## Kank3 (KN motif and ankyrin repeat domains 3), Rattus norvegicus [B2RYN8]

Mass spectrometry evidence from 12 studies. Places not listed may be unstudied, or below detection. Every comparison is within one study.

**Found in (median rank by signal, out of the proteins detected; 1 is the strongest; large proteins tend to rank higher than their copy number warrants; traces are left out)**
lung  rank 1300 of 7600 (2 studies, 1200 to 1500)
glomerulus  rank 1200 of 6200 (1 study)
heart  rank 1600 of 4600 (5 studies, 1300 to 2700)
kidney tubules  rank 2100 of 5900 (1 study)
left ventricle  rank 2500 of 5400 (1 study)
right ventricle  rank 2500 of 5300 (1 study)
kidney  rank 3000 of 7600 (2 studies, 3000 to 3100)
heart left ventricle  rank 2200 of 3600 (2 studies, 2000 to 2300)
right atrium  rank 3100 of 5700 (1 study)
left atrium  rank 3200 of 5600 (1 study)
testis  rank 3900 of 5600 (1 study)

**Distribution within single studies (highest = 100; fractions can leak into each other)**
lung 100, kidney 24, testis 23, skeletal muscle 19

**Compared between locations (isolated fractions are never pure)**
tubules vs glomeruli, after ex vivo perifusion — Rattus norvegicus — 2.5x lower (n=3)
left atrium vs left ventricle — heart tissue of rats — 2x lower (n=3)
lung vs kidney — Rattus norvegicus — 3.8x higher (n=4)